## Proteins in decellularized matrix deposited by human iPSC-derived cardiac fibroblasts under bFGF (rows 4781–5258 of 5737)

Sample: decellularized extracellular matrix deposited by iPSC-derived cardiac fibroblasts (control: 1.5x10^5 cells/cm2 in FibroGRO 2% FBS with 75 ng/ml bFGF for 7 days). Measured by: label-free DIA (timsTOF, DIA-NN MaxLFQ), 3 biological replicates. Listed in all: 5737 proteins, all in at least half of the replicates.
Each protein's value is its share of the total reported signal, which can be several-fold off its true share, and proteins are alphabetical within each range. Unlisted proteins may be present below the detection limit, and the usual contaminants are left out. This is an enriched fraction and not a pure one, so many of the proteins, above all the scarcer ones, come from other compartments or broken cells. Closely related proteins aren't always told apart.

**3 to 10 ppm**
AARS2 (Alanine--tRNA ligase, mitochondrial); ABL1 (Tyrosine-protein kinase ABL1); ACAD11 (Acyl-CoA dehydrogenase family member 11); ACP2 (Lysosomal acid phosphatase); ACSF2 (Medium-chain acyl-CoA ligase ACSF2, mitochondrial); ADAM17 (Disintegrin and metalloproteinase domain-containing protein 17); ADAMTS14 (A disintegrin and metalloproteinase with thrombospondin motifs 14); ADAMTS2 (A disintegrin and metalloproteinase with thrombospondin motifs 2); ADAMTS4 (A disintegrin and metalloproteinase with thrombospondin motifs 4); ADGRL2 (Adhesion G protein-coupled receptor L2); ADISSP (Adipose-secreted signaling protein); AGO1 (Protein argonaute-1); ALDH4A1 (Delta-1-pyrroline-5-carboxylate dehydrogenase, mitochondrial); AMOTL2 (Angiomotin-like protein 2); AMZ2 (Archaemetzincin-2); ANAPC16 (Anaphase-promoting complex subunit 16); AP4B1 (AP-4 complex subunit beta-1); APBB2 (Amyloid beta precursor protein binding family B member 2); APPL1 (DCC-interacting protein 13-alpha); ARFGEF1 (Brefeldin A-inhibited guanine nucleotide-exchange protein 1); ARFGEF2 (Brefeldin A-inhibited guanine nucleotide-exchange protein 2); ARHGAP23 (Rho GTPase-activating protein 23); ARHGAP24 (Rho GTPase-activating protein 24); ARHGEF11 (Rho guanine nucleotide exchange factor 11); ARID3A (AT-rich interactive domain-containing protein 3A).
ARL14EP (ARL14 effector protein); ARMC6 (Armadillo repeat-containing protein 6); ARMC9 (LisH domain-containing protein ARMC9); ASAP2 (Arf-GAP with SH3 domain, ANK repeat and PH domain-containing protein 2); ASPM (Abnormal spindle-like microcephaly-associated protein); ATAT1 (Alpha-tubulin N-acetyltransferase 1); ATE1 (Arginyl-tRNA--protein transferase 1); ATF6B (Cyclic AMP-dependent transcription factor ATF-6 beta); ATG5 (Autophagy protein 5); B9D1 (B9 domain-containing protein 1); BBX (HMG box transcription factor BBX); BCAT2 (Branched-chain-amino-acid aminotransferase, mitochondrial); BCL10 (B-cell lymphoma/leukemia 10); BICRA (BRD4-interacting chromatin-remodeling complex-associated protein); BIRC2 (Baculoviral IAP repeat-containing protein 2); BIRC5 (Baculoviral IAP repeat-containing protein 5); BLZF1 (Golgin-45); BMPR1A (Bone morphogenetic protein receptor type-1A); BPIFA1 (BPI fold-containing family A member 1); BRAT1 (Integrator complex assembly factor BRAT1); BTF3L4 (Transcription factor BTF3 homolog 4); C17orf75 (Protein Njmu-R1); C18orf21 (UPF0711 protein C18orf21); C19orf25 (UPF0449 protein C19orf25); C1GALT1C1 (C1GALT1-specific chaperone 1).
C1orf198 (Uncharacterized protein C1orf198); C1orf43 (Protein C1orf43); CA1 (Carbonic anhydrase 1); CALCOCO1 (Calcium-binding and coiled-coil domain-containing protein 1); CALCOCO2 (Calcium-binding and coiled-coil domain-containing protein 2); CAP2 (Adenylyl cyclase-associated protein 2); CASP3 (Caspase-3); CBFB (Core-binding factor subunit beta); CBLB (E3 ubiquitin-protein ligase CBL-B); CCDC51 (Mitochondrial potassium channel); CCDC77 (Coiled-coil domain-containing protein 77); CCDC90B (Coiled-coil domain-containing protein 90B, mitochondrial); CCNC (Cyclin-C); CCNH (Cyclin-H); CCNT1 (Cyclin-T1); CD46 (Membrane cofactor protein); CDK5RAP1 (Mitochondrial tRNA methylthiotransferase CDK5RAP1); CDK5RAP2 (CDK5 regulatory subunit-associated protein 2); CDK7 (Cyclin-dependent kinase 7); CDV3 (Protein CDV3 homolog); CENPM (Centromere protein M); CEP120 (Centrosomal protein of 120 kDa); CEP290 (Centrosomal protein of 290 kDa); CEP78 (Centrosomal protein of 78 kDa); CEP97 (Centrosomal protein of 97 kDa).
CIBAR1 (CBY1-interacting BAR domain-containing protein 1); CKAP2L (Cytoskeleton-associated protein 2-like); CLCN3 (H(+)/Cl(-) exchange transporter 3); CLCN6 (H(+)/Cl(-) exchange transporter 6); CLP1 (Polyribonucleotide 5'-hydroxyl-kinase Clp1); CLPP (ATP-dependent Clp protease proteolytic subunit, mitochondrial); CNDP1 (Beta-Ala-His dipeptidase); CNOT6 (CCR4-NOT transcription complex subunit 6); CNPY2 (Protein canopy homolog 2); CNRIP1 (CB1 cannabinoid receptor-interacting protein 1); CNTRL (Centriolin); COA5 (Cytochrome c oxidase assembly factor 5); COMMD1 (COMM domain-containing protein 1); COQ6 (Ubiquinone biosynthesis monooxygenase COQ6, mitochondrial); COX16 (Cytochrome c oxidase assembly protein COX16 homolog, mitochondrial); CPM (Carboxypeptidase M); CRK (Adapter molecule crk); CRYZL1 (Quinone oxidoreductase-like protein 1); CTU1 (Cytoplasmic tRNA 2-thiolation protein 1); CUSTOS (Protein CUSTOS); CWC15 (Spliceosome-associated protein CWC15 homolog); CWC25 (Pre-mRNA-splicing factor CWC25 homolog); DAAM1 (Disheveled-associated activator of morphogenesis 1); DBR1 (Lariat debranching enzyme); DCP1A (mRNA-decapping enzyme 1A).
DDAH2 (Putative hydrolase DDAH2); DDB2 (DNA damage-binding protein 2); DDX60L (Probable ATP-dependent RNA helicase DDX60-like); DENND4C (DENN domain-containing protein 4C); DHFR (Dihydrofolate reductase); DHRS4 (Dehydrogenase/reductase SDR family member 4); DHRSX (Polyprenol dehydrogenase); DHX35 (Probable ATP-dependent RNA helicase DHX35); DHX40 (Probable ATP-dependent RNA helicase DHX40); DIABLO (Diablo IAP-binding mitochondrial protein); DIP2A (Disco-interacting protein 2 homolog A); DMXL1 (DmX-like protein 1); DNAAF10 (Dynein axonemal assembly factor 10); DNAJB14 (DnaJ homolog subfamily B member 14); DNAJC25 (DnaJ homolog subfamily C member 25); DNMT3A (DNA (cytosine-5)-methyltransferase 3A); DPAGT1 (UDP-N-acetylglucosamine--dolichyl-phosphate N-acetylglucosaminephosphotransferase); DSEL (Dermatan-sulfate epimerase-like protein); DVL2 (Segment polarity protein dishevelled homolog DVL-2); DVL3 (Segment polarity protein dishevelled homolog DVL-3); DYRK1A (Dual specificity tyrosine-phosphorylation-regulated kinase 1A); E2F3 (Transcription factor E2F3); ECI1 (Enoyl-CoA delta isomerase 1, mitochondrial); EFL1 (Elongation factor-like GTPase 1); EHBP1 (EH domain-binding protein 1).
EIF4ENIF1 (Eukaryotic translation initiation factor 4E transporter); EPHX1 (Epoxide hydrolase 1); ERGIC2 (Endoplasmic reticulum-Golgi intermediate compartment protein 2); ETFRF1 (Electron transfer flavoprotein regulatory factor 1); EVI5L (EVI5-like protein); EVL (Ena/VASP-like protein); F13B (Coagulation factor XIII B chain); FAF1 (FAS-associated factor 1); FAM120C (Constitutive coactivator of PPAR-gamma-like protein 2); FAM177A1 (Protein FAM177A1); FAM20B (Glycosaminoglycan xylosylkinase); FBXO11 (F-box only protein 11); FER (Tyrosine-protein kinase Fer); FERMT3 (Fermitin family homolog 3); FGFR1 (Fibroblast growth factor receptor 1); FLAD1 (FAD synthase); FOXF1 (Forkhead box protein F1); FOXP1 (Forkhead box protein P1); FSTL3 (Follistatin-related protein 3); GAA (Lysosomal alpha-glucosidase); GASK1B (Golgi-associated kinase 1B); GBP1 (Guanylate-binding protein 1); GDAP1 (Ganglioside-induced differentiation-associated protein 1); GFUS (GDP-L-fucose synthase); GGPS1 (Geranylgeranyl pyrophosphate synthase).
GGT5 (Glutathione hydrolase 5 proenzyme); GLMN (Glomulin); GMDS (GDP-mannose 4,6 dehydratase); GOLM1 (Golgi membrane protein 1); GORAB (RAB6-interacting golgin); GOT1 (Aspartate aminotransferase, cytoplasmic); GPR107 (Protein GPR107); GPRIN1 (G protein-regulated inducer of neurite outgrowth 1); GRB10 (Growth factor receptor-bound protein 10); GSDMD (Gasdermin-D); GSTA1/GSTA2 (Glutathione S-transferase A1); GTF2B (Transcription initiation factor IIB); GTF2H1 (General transcription factor IIH subunit 1); GTF2H3 (General transcription factor IIH subunit 3); GXYLT1 (Glucoside xylosyltransferase 1); HAUS2 (HAUS augmin-like complex subunit 2); HAUS3 (HAUS augmin-like complex subunit 3); HAUS4 (HAUS augmin-like complex subunit 4); HCFC2 (Host cell factor 2); HDAC7 (Histone deacetylase 7); HEATR5A (HEAT repeat-containing protein 5A); HEBP1 (Heme-binding protein 1); HK2 (Hexokinase-2); HMBS (Porphobilinogen deaminase); HMCES (Abasic site processing protein HMCES).
HMG20B (SWI/SNF-related matrix-associated actin-dependent regulator of chromatin subfamily E member 1-related); HMGCR (3-hydroxy-3-methylglutaryl-coenzyme A reductase); HTATIP2 (Protein HTATIP2); HTT (Huntingtin); HYPK (Huntingtin-interacting protein K); IDE (Insulin-degrading enzyme); IFT20 (Intraflagellar transport protein 20 homolog); IFT74 (Intraflagellar transport protein 74 homolog); IL6ST (Interleukin-6 receptor subunit beta); INO80 (Chromatin-remodeling ATPase INO80); INO80C (INO80 complex subunit C); INO80E (INO80 complex subunit E); INPP4A (Inositol polyphosphate-4-phosphatase type I A); INTS12 (Integrator complex subunit 12); IPO8 (Importin-8); IQCB1 (IQ calmodulin-binding motif-containing protein 1); IQSEC1 (IQ motif and SEC7 domain-containing protein 1); ISOC2 (Isochorismatase domain-containing protein 2); JCHAIN (Immunoglobulin J chain); KANSL1 (KAT8 regulatory NSL complex subunit 1); KAT2A (Histone acetyltransferase KAT2A); KAT8 (Histone acetyltransferase KAT8); KCNMA1 (Calcium-activated potassium channel subunit alpha-1); KCTD10 (BTB/POZ domain-containing adapter for CUL3-mediated RhoA degradation protein 3); KCTD12 (BTB/POZ domain-containing protein KCTD12).
KDM2B (Lysine-specific demethylase 2B); KIAA0586 (Protein TALPID3); KIF20A (Kinesin-like protein KIF20A); KIFBP (KIF-binding protein); KLHL22 (Kelch-like protein 22); KLHL36 (Kelch-like protein 36); KLHL7 (Kelch-like protein 7); KMT2A (Histone-lysine N-methyltransferase 2A); L1CAM (Neural cell adhesion molecule L1); LEO1 (RNA polymerase-associated protein LEO1); LIG4 (DNA ligase 4); LPGAT1 (Acyl-CoA:lysophosphatidylglycerol acyltransferase 1); LRRC41 (Leucine-rich repeat-containing protein 41); LRRC8D (Volume-regulated anion channel subunit LRRC8D); LYRM7 (Complex III assembly factor LYRM7); MAD2L1 (Mitotic spindle assembly checkpoint protein MAD2A); MAN2A2 (Alpha-mannosidase 2x); MANEA (Glycoprotein endo-alpha-1,2-mannosidase); MAOA (Amine oxidase [flavin-containing] A); MAPK13 (Mitogen-activated protein kinase 13); MASP1 (Mannan-binding lectin serine protease 1); MATN3 (Matrilin-3); MAZ (Myc-associated zinc finger protein); MCEE (Methylmalonyl-CoA epimerase, mitochondrial); MCMBP (Mini-chromosome maintenance complex-binding protein).
MCUB (Calcium uniporter regulatory subunit MCUb, mitochondrial); MDM1 (Nuclear protein MDM1); MED9 (Mediator of RNA polymerase II transcription subunit 9); MESD (LRP chaperone MESD); MIA2 (Melanoma inhibitory activity protein 2); MIB1 (E3 ubiquitin-protein ligase MIB1); MICU1 (Calcium uptake protein 1, mitochondrial); MINPP1 (Multiple inositol polyphosphate phosphatase 1); MIOS (GATOR2 complex protein MIOS); MIS12 (Protein MIS12 homolog); MITD1 (MIT domain-containing protein 1); MLH1 (DNA mismatch repair protein Mlh1); MMP11 (Stromelysin-3); MMP19 (Matrix metalloproteinase-19); MNAT1 (CDK-activating kinase assembly factor MAT1); MNT (Max-binding protein MNT); MRNIP (MRN complex-interacting protein); MRPL32 (Large ribosomal subunit protein bL32m); MRPS24 (Small ribosomal subunit protein uS3m); MTG1 (Mitochondrial ribosome-associated GTPase 1); MTIF2 (Translation initiation factor IF-2, mitochondrial); MTM1 (Myotubularin); MUL1 (Mitochondrial ubiquitin ligase activator of NFKB 1); MYPN (Myopalladin); MZT1 (Mitotic-spindle organizing protein 1).
NAA35 (N-alpha-acetyltransferase 35, NatC auxiliary subunit); NADK2 (NAD kinase 2, mitochondrial); NCALD (Neurocalcin-delta); NCAM1 (Neural cell adhesion molecule 1); NCAPG2 (Condensin-2 complex subunit G2); NCOR1 (Nuclear receptor corepressor 1); NDUFB11 (NADH dehydrogenase [ubiquinone] 1 beta subcomplex subunit 11, mitochondrial); NEK6 (Serine/threonine-protein kinase Nek6); NFATC4 (Nuclear factor of activated T-cells, cytoplasmic 4); NFIX (Nuclear factor 1 X-type); NFX1 (Transcriptional repressor NF-X1); NHSL3 (NHS-like protein 3); NLN (Neurolysin, mitochondrial); NMB (Neuromedin-B); NME7 (Nucleoside diphosphate kinase homolog 7); NOA1 (Nitric oxide-associated protein 1); NPC1 (NPC intracellular cholesterol transporter 1); NPR2 (Atrial natriuretic peptide receptor 2); NPTN (Neuroplastin); NSUN4 (5-cytosine rRNA methyltransferase NSUN4); NUDCD1 (NudC domain-containing protein 1); NUDT1 (Oxidized purine nucleoside triphosphate hydrolase); OLFML2A (Olfactomedin-like protein 2A); OPHN1 (Oligophrenin-1); OSMR (Oncostatin-M-specific receptor subunit beta).
OXCT1 (Succinyl-CoA:3-ketoacid coenzyme A transferase 1, mitochondrial); P3H2 (Prolyl 3-hydroxylase 2); PACS2 (Phosphofurin acidic cluster sorting protein 2); PARL (Presenilin-associated rhomboid-like protein, mitochondrial); PC (Pyruvate carboxylase, mitochondrial); PCDH7 (Protocadherin-7); PCDHGA10 (Protocadherin gamma-A10); PCYT2 (Ethanolamine-phosphate cytidylyltransferase); PDF (Peptide deformylase, mitochondrial); PDGFRA (Platelet-derived growth factor receptor alpha); PDLIM2 (PDZ and LIM domain protein 2); PDPK1 (3-phosphoinositide-dependent protein kinase 1); PEX12 (Peroxisome assembly protein 12); PGAP1 (GPI inositol-deacylase); PGP (Glycerol-3-phosphate phosphatase); PHKG2 (Phosphorylase b kinase gamma catalytic chain, liver/testis isoform); PHRF1 (PHD and RING finger domain-containing protein 1); PI15 (Peptidase inhibitor 15); PIK3CD (Phosphatidylinositol 4,5-bisphosphate 3-kinase catalytic subunit delta isoform); PISD (Phosphatidylserine decarboxylase proenzyme, mitochondrial); PJA2 (E3 ubiquitin-protein ligase Praja-2); PLCB4 (1-phosphatidylinositol 4,5-bisphosphate phosphodiesterase beta-4); PLD1 (Phospholipase D1); PLEK (Pleckstrin); PLEKHA4 (Pleckstrin homology domain-containing family A member 4).
PLXDC2 (Plexin domain-containing protein 2); PMM1 (Phosphomannomutase 1); POLR3A (DNA-directed RNA polymerase III subunit RPC1); POMT1 (Protein O-mannosyl-transferase 1); PPM1F (Protein phosphatase 1F); PPOX (Protoporphyrinogen oxidase); PPP2R1B (Serine/threonine-protein phosphatase 2A 65 kDa regulatory subunit A beta isoform); PPP6R1 (Serine/threonine-protein phosphatase 6 regulatory subunit 1); PPT1 (Palmitoyl-protein thioesterase 1); PRDM10 (PR domain zinc finger protein 10); PREP (Prolyl endopeptidase); PREX1 (Phosphatidylinositol 3,4,5-trisphosphate-dependent Rac exchanger 1 protein); PRKAB2 (5'-AMP-activated protein kinase subunit beta-2); PRKAR2B (cAMP-dependent protein kinase type II-beta regulatory subunit); PRR5L (Proline-rich protein 5-like); PRRC1 (Protein PRRC1); PRXL2B (Prostamide/prostaglandin F synthase); PSMD10 (26S proteasome non-ATPase regulatory subunit 10); PTGFRN (Prostaglandin F2 receptor negative regulator); PTPA (Serine/threonine-protein phosphatase 2A activator); PTPRF (Receptor-type tyrosine-protein phosphatase F); PTPRM (Receptor-type tyrosine-protein phosphatase mu); PTPRS (Receptor-type tyrosine-protein phosphatase S); QDPR (Dihydropteridine reductase); QSER1 (Glutamine and serine-rich protein 1).
RANBP3 (Ran-binding protein 3); RASAL2 (Ras GTPase-activating protein nGAP); RBM10 (RNA-binding protein 10); RBMX2 (RNA-binding motif protein, X-linked 2); RBSN (Rabenosyn-5); RC3H1 (Roquin-1); RCOR2 (REST corepressor 2); RDH13 (Retinol dehydrogenase 13); RFX5 (DNA-binding protein RFX5); RHOBTB3 (Rho-related BTB domain-containing protein 3); RILPL1 (RILP-like protein 1); RIN3 (Ras and Rab interactor 3); RINT1 (RAD50-interacting protein 1); RIOX2 (Ribosomal oxygenase 2); RIPK2 (Receptor-interacting serine/threonine-protein kinase 2); RNASE4 (Ribonuclease 4); RNF114 (E3 ubiquitin-protein ligase RNF114); RNF149 (E3 ubiquitin-protein ligase RNF149); ROBO1 (Roundabout homolog 1); RPUSD4 (Pseudouridylate synthase RPUSD4, mitochondrial); RREB1 (Ras-responsive element-binding protein 1); RRM2B (Ribonucleoside-diphosphate reductase subunit M2 B); RSBN1 (Lysine-specific demethylase 9); SAMD1 (Sterile alpha motif domain-containing protein 1); SAMD4B (Protein Smaug homolog 2).
SAMD8 (Sphingomyelin synthase-related protein 1); SBF2 (Myotubularin-related protein 13); SCAI (Protein SCAI); SCAMP1 (Secretory carrier-associated membrane protein 1); SCARA3 (Scavenger receptor class A member 3); SDR9C7 (Short-chain dehydrogenase/reductase family 9C member 7); SELENOF (Selenoprotein F); SEMA3B (Semaphorin-3B); SENP5 (Sentrin-specific protease 5); SERF2 (Small EDRK-rich factor 2); SERPINA6 (Corticosteroid-binding globulin); SERPINB2 (Plasminogen activator inhibitor 2); SETDB1 (Histone-lysine N-methyltransferase SETDB1); SGTA (Small glutamine-rich tetratricopeptide repeat-containing protein alpha); SH3BGRL (Adapter SH3BGRL); SHBG (Sex hormone-binding globulin); SHROOM2 (Protein Shroom2); SIGMAR1 (Sigma non-opioid intracellular receptor 1); SIN3B (Paired amphipathic helix protein Sin3b); SLC25A19 (Mitochondrial thiamine pyrophosphate carrier); SLC25A32 (Solute carrier family 25 member 32); SLC30A1 (Proton-coupled zinc antiporter SLC30A1); SLC44A2 (Choline transporter-like protein 2); SLC5A6 (Sodium-dependent multivitamin transporter); SLC9A1 (Sodium/hydrogen exchanger 1).
SMG1 (Serine/threonine-protein kinase SMG1); SMPD1 (Sphingomyelin phosphodiesterase); SNAP29 (Synaptosomal-associated protein 29); SNIP1 (Smad nuclear-interacting protein 1); SNX29 (Sorting nexin-29); SOD1 (Superoxide dismutase [Cu-Zn]); SPC24 (Kinetochore protein Spc24); SPDL1 (Protein Spindly); SSU72 (RNA polymerase II subunit A C-terminal domain phosphatase SSU72); STAM (Signal transducing adapter molecule 1); STARD3NL (STARD3 N-terminal-like protein); STK3 (Serine/threonine-protein kinase 3); STOML1 (Stomatin-like protein 1); STX17 (Syntaxin-17); STX6 (Syntaxin-6); SUPT20H (Transcription factor SPT20 homolog); SVEP1 (Sushi, von Willebrand factor type A, EGF and pentraxin domain-containing protein 1); SWAP70 (Switch-associated protein 70); SYNC (Syncoilin); TADA3 (Transcriptional adapter 3); TAF2 (Transcription initiation factor TFIID subunit 2); TAF6L (TAF6-like RNA polymerase II p300/CBP-associated factor-associated factor 65 kDa subunit 6L); TANC2 (Protein TANC2); TBC1D9B (TBC1 domain family member 9B); TBCK (TBC domain-containing protein kinase-like protein).
TCEANC2 (Transcription elongation factor A N-terminal and central domain-containing protein 2); TCP11L1 (T-complex protein 11-like protein 1); TDRD3 (Tudor domain-containing protein 3); TELO2 (Telomere length regulation protein TEL2 homolog); TEP1 (Telomerase protein component 1); TERF2IP (Telomeric repeat-binding factor 2-interacting protein 1); TEX2 (Testis-expressed protein 2); TFE3 (Transcription factor E3); TFPT (TCF3 fusion partner); TGFBR1 (TGF-beta receptor type-1); THUMPD1 (THUMP domain-containing protein 1); TIGAR (Fructose-2,6-bisphosphatase TIGAR); TIMM29 (Mitochondrial import inner membrane translocase subunit Tim29); TINAGL1 (Tubulointerstitial nephritis antigen-like); TJAP1 (Tight junction-associated protein 1); TK1 (Thymidine kinase, cytosolic); TLCD3A (TLC domain-containing protein 3A); TMEM119 (Transmembrane protein 119); TMEM120B (Transmembrane protein 120B); TMEM126B (Complex I assembly factor TMEM126B, mitochondrial); TMEM131 (Transmembrane protein 131); TMEM135 (Transmembrane protein 135); TMEM14C (Transmembrane protein 14C); TNFAIP8L1 (Tumor necrosis factor alpha-induced protein 8-like protein 1); TNFRSF11B (Tumor necrosis factor receptor superfamily member 11B).
TNFRSF21 (Tumor necrosis factor receptor superfamily member 21); TOP3B (DNA topoisomerase 3-beta-1); TRAPPC1 (Trafficking protein particle complex subunit 1); TRAPPC11 (Trafficking protein particle complex subunit 11); TRAPPC2/TRAPPC2B (Trafficking protein particle complex subunit 2); TRIM24 (Transcription intermediary factor 1-alpha); TRIM38 (E3 ubiquitin-protein ligase TRIM38); TRIT1 (tRNA dimethylallyltransferase); TRMT61A (tRNA (adenine(58)-N(1))-methyltransferase catalytic subunit TRMT61A); TRPC4 (Short transient receptor potential channel 4); TRPM7 (Transient receptor potential cation channel subfamily M member 7); TSPYL5 (Testis-specific Y-encoded-like protein 5); TTC27 (Tetratricopeptide repeat protein 27); TTC4 (Tetratricopeptide repeat protein 4); TTC7B (Tetratricopeptide repeat protein 7B); TTC8 (Tetratricopeptide repeat protein 8); TTL (Tubulin--tyrosine ligase); TYMS (Thymidylate synthase); UBA5 (Ubiquitin-like modifier-activating enzyme 5); UBAC1 (Ubiquitin-associated domain-containing protein 1); UBE2H (Ubiquitin-conjugating enzyme E2 H); UBE2L6 (Ubiquitin/ISG15-conjugating enzyme E2 L6); UBE3B (Ubiquitin-protein ligase E3B); UBE4B (Ubiquitin conjugation factor E4 B); UBQLN2 (Ubiquilin-2).
UBR1 (E3 ubiquitin-protein ligase UBR1); USP48 (Ubiquitin carboxyl-terminal hydrolase 48); UVSSA (UV-stimulated scaffold protein A); VEGFC (Vascular endothelial growth factor C); VEZT (Vezatin); VNN1 (Pantetheinase); VTI1A (Vesicle transport through interaction with t-SNAREs homolog 1A); WASF1 (Actin-binding protein WASF1); WDR41 (WD repeat-containing protein 41); WDR55 (WD repeat-containing protein 55); WDR7 (WD repeat-containing protein 7); WNT7B (Protein Wnt-7b); WRN (Bifunctional 3'-5' exonuclease/ATP-dependent helicase WRN); XPO6 (Exportin-6); XRCC4 (DNA repair protein XRCC4); ZC3H13 (Zinc finger CCCH domain-containing protein 13); ZC3H4 (Zinc finger CCCH domain-containing protein 4); ZC3HC1 (Zinc finger C3HC-type protein 1); ZCCHC4 (rRNA N(6)-adenosine-methyltransferase ZCCHC4); ZFAND1 (AN1-type zinc finger protein 1); ZFHX4 (Zinc finger homeobox protein 4); ZFY/ZFX (Zinc finger Y-chromosomal protein); ZKSCAN1 (Zinc finger protein with KRAB and SCAN domains 1); ZNF24 (Zinc finger protein 24); ZNF292 (Zinc finger protein 292).
ZNF532 (Zinc finger protein 532); ZNF865 (Zinc finger protein 865); ZYG11B (Protein zyg-11 homolog B).